## Danio rerio slc25a21 (Mitochondrial 2-oxodicarboxylate carrier)

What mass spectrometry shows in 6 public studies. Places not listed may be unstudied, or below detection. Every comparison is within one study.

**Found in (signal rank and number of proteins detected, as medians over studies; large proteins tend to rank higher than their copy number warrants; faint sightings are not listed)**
- ventricle: rank 1100 of 5000 (1 study)
- liver: rank 1200 of 5200 (1 study)
- atrium: rank 1400 of 5300 (1 study)
- PAC2 cells: rank 2000 of 6400 (1 study)
- sperm: rank 2800 of 4700 (1 study)
- larval trunk: rank 3700 of 6800 (1 study)
- larva: rank 4200 of 6000 (1 study)

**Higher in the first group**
- day 14 (stationary phase) vs day 8 (exponential phase), in zebrafish PAC2 embryonic cell line cultured cells: 1.6x (n=4)
- day 28 (late stationary phase) vs day 4 (early exponential phase), in zebrafish PAC2 embryonic cell line cultured cells: 1.7x (n=3)
- day 18 (early stationary phase) vs day 7 (mid-exponential phase), in zebrafish PAC2 embryonic cell line cultured cells: 1.9x (n=3)